## Caenorhabditis elegans cul-5, Cullin-5 [Q23639]

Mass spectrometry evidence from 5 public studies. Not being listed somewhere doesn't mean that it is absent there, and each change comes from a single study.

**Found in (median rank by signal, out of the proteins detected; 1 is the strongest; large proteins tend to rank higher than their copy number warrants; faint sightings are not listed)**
- whole organism	#2500 of 3800 (1 study)
- young adult	#2900 of 5200 (2 studies, 2500 to 3300)
- L4 larva	#3400 of 6000 (1 study)
- whole animal	#3800 of 6000 (1 study)

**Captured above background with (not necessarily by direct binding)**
- streptavidin pull-downs from Caenorhabditis elegans worms; UFD-3 TurboID pull-down vs no TurboID control: 3.6-fold (n=3)